Dynein, axonemal, heavy chain 6 (Dnah6) in Rattus norvegicus

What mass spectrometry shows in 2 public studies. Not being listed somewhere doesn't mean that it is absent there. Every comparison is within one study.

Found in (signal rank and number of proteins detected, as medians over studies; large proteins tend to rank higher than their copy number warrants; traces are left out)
spermatocytes; no. 980 of 4300 (1 study)
spermatids; no. 970 of 4200 (1 study)
testis; no. 3000 of 5600 (1 study)